Title: Arabidopsis thaliana PME31 (Pectinesterase 31)

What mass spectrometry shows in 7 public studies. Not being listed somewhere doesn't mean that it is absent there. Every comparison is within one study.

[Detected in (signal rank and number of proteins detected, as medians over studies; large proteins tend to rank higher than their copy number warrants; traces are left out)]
* seed | #1600 of 7800 (1 study)
* leaf | #1700 of 4300 (1 study)
* dry seed | #2000 of 2800 (1 study)
* seedling | #3700 of 5600 (2 studies, 3100 to 4300)

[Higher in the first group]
* shoots of 15-day-old Arabidopsis thaliana seedlings; ctu2 mutant vs wild type: 1.5× (n=6)

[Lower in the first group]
* seeds of Arabidopsis thaliana accession Col-0; imbibed (48 h) vs freshly harvested seeds, polysomal fraction: 2.5× (n=3)